## Hm13 (MCTS family member 2) in Rattus norvegicus

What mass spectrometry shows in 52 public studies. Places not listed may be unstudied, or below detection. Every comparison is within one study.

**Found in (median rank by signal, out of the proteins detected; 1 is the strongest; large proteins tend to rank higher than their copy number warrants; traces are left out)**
- submandibular gland	no. 55 of 4700 (1 study)
- atrial cardiomyocytes	no. 570 of 4400 (1 study)
- glomerulus	no. 900 of 6200 (1 study)
- INS-1E cells	no. 950 of 6300 (2 studies, 740 to 1200)
- cultured neuronal cells	no. 970 of 6300 (1 study)
- PC12 cells	no. 840 of 3600 (1 study)
- biotube graft	no. 580 of 1600 (1 study)
- kidney tubules	no. 1200 of 5900 (1 study)
- bone marrow mesenchymal stromal cells	no. 1600 of 7300 (1 study)
- blood	no. 690 of 1400 (1 study)
- RCS cells	no. 1200 of 3400 (1 study)
- Sertoli cells	no. 1500 of 4400 (1 study)
- NR8383 cells	no. 1800 of 6000 (1 study)
- lung	no. 2100 of 7600 (2 studies, 860 to 3300)
- oligodendrocyte precursor cells	no. 1400 of 3400 (1 study)
- cardiomyocyte-neuron co-culture	no. 1300 of 2500 (1 study)
- cardiac fibroblasts	no. 1500 of 2800 (1 study)
- cardiomyocytes	no. 1900 of 4000 (3 studies, 1500 to 2100)
- kidney	no. 2600 of 7600 (2 studies, 2400 to 2900)
- thymus	no. 1900 of 3800 (1 study)
- INS-1 cells	no. 2300 of 5000 (1 study)
- spermatids	no. 2200 of 4200 (1 study)
- liver	no. 2100 of 3700 (5 studies, 1700 to 2200)
- astrocytes	no. 2200 of 3700 (1 study)
- hippocampus	no. 3300 of 8000 (3 studies, 3100 to 4400)
- heart	no. 2800 of 5500 (4 studies, 1900 to 2900)
- neurointermediate lobe of pituitary	no. 3200 of 7400 (2 studies, 3200 to 3300)
- R28 cells	no. 2500 of 4200 (1 study)
- spermatocytes	no. 2500 of 4300 (1 study)
- testis	no. 2600 of 4400 (2 studies, 1800 to 3300)
- heart left ventricle	no. 2200 of 3300 (1 study)
- cortical neurons	no. 2700 of 4700 (1 study)
- trigeminal ganglion	no. 2800 of 4800 (1 study)
- spinal cord	no. 3900 of 6700 (2 studies, 3800 to 4000)
- cerebellum molecular layer	no. 3600 of 5100 (1 study)
- frontal cortex	no. 4400 of 6700 (1 study)

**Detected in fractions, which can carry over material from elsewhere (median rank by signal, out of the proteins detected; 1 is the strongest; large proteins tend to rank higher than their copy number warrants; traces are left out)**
- INS-1E cells, membranes	no. 560 of 9300 (1 study)
- liver, microsomes	no. 500 of 5400 (1 study)
- L6 myoblasts, membranes	no. 960 of 6200 (1 study)
- INS-1E cells, nucleus	no. 2300 of 9300 (1 study)

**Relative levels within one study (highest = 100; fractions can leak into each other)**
- angiotumoroids 100, tumor cell spheroids 68, microvascular fragment spheroids 42
- fractions of INS-1E cells: membranes 100, whole 41, nucleus 16

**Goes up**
- angiotumoroids of primary rat breast tumor cells co-cultured with adipose-derived microvascular fragments in low-attachment culture vs spheroids of rat adipose-derived microvascular fragments grown in low-attachment culture | angiotumoroid (tumor cells plus microvascular fragments) vs microvascular fragment spheroid | 2.4x (n=4)
- liver of adult female Wistar rats | pregnancy (day 18 of gestation) vs non-pregnant | 1.6x (n=7)
- neonatal rat ventricular myocytes in culture | Tbx18 transduction vs GFP transduction | 1.5x (n=5)

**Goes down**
- membrane-enriched fraction of rat L6 myoblast cell line differentiated into myotubes | 3 days of differentiation vs undifferentiated myoblasts | 2x (n=3)
- membrane-enriched fraction of rat L6 myoblast cell line differentiated into myotubes | 7-day myotubes vs undifferentiated myoblasts | 3.3x (n=3)

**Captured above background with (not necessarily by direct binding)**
- streptavidin pull-downs of pacSph-labelled sphingolipid-protein complexes from Sgpl1-knockout rat Ins1E cells | UV crosslinking vs no UV, after pacSph labelling | 4.2x (n=4, technical repeats)
- anti-HA pull-downs from rat INS-1E cells | Tent5a wild-type pull-down vs uninduced control pull-down | quantified only in Tent5a WT (n=4)

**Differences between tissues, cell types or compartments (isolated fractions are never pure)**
- Rattus norvegicus INS-1E cells | membrane fraction vs total lysate | 1.9x higher (n=3)
- Rattus norvegicus INS-1E cells | nucleus vs total lysate | 2.4x lower (n=3)